Hexokinase-2 (HK2), Sus scrofa

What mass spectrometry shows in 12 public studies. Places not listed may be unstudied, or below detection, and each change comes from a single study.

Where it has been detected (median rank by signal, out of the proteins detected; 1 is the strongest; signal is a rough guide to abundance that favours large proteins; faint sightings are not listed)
- anterior pituitary cells; no. 250 of 6400 (1 study)
- pancreatic ductal organoids; no. 950 of 8300 (1 study)
- left ventricle; no. 1100 of 5000 (1 study)
- right ventricle; no. 1200 of 5000 (1 study)
- right atrium; no. 1400 of 5200 (1 study)
- left atrium; no. 1600 of 5200 (1 study)
- proximal colon; no. 1400 of 3500 (1 study)
- distal colon; no. 1300 of 3200 (1 study)
- cecum; no. 1500 of 3500 (1 study)
- peripheral blood mononuclear cells; no. 1400 of 2800 (1 study)
- skeletal muscle; no. 1400 of 2600 (2 studies, 1100 to 1600)
- stomach pylorus; no. 1600 of 3000 (1 study)
- muscle satellite cells; no. 1600 of 2700 (1 study)
- heart; no. 1500 of 2400 (1 study)
- longissimus dorsi muscle; no. 2400 of 5100 (1 study)
- endometrium; no. 2400 of 5100 (1 study)
- lung; no. 4200 of 6100 (1 study)

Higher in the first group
- skeletal muscle (tibialis cranialis) of 3.5-month-old pigs | Duchenne muscular dystrophy model (DMD exon 52 deletion) vs wild type | 2.7-fold (n=3)